**ublcp1, Ubiquitin-like domain-containing CTD phosphatase 1, Danio rerio**

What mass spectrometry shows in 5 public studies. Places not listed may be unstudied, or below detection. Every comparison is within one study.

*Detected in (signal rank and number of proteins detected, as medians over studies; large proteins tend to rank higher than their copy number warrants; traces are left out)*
- PAC2 cells: #3000 of 6400 (1 study)
- larval trunk: #3600 of 6800 (1 study)
- sperm: #3100 of 4700 (1 study)
- larva: #3600 of 6000 (1 study)
- embryo: #5000 of 7700 (1 study)